# Plasmodium falciparum PF3D7_0528100 AP complex subunit beta [Q8I3I6]

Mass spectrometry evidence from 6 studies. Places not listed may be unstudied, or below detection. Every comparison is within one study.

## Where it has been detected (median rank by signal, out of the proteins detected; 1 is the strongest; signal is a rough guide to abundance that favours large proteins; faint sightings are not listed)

gametocytes [no. 550 of 4300 (1 study)]
cultured cells [no. 690 of 3800 (2 studies, 660 to 720)]
asexual blood stage (Plasmodium falciparum with Homo sapiens) [no. 1100 of 5900 (1 study)]
stage V gametocytes [no. 930 of 2300 (1 study)]
cultured cells (Plasmodium falciparum with Homo sapiens) [no. 1500 of 2500 (1 study)]

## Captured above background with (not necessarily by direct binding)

rapalog vs no rapalog (C-terminal miniTurbo) — streptavidin pull-downs from asynchronous blood-stage Plasmodium falciparum parasites with endogenously tagged AP1 mu subunit and C-terminally fused miniTurbo — 3.6× (n=2)
rapalog vs no rapalog (N-terminal miniTurbo) — streptavidin pull-downs from asynchronous blood-stage Plasmodium falciparum parasites with endogenously tagged AP1 mu subunit and N-terminally fused miniTurbo — 4.6× (n=2)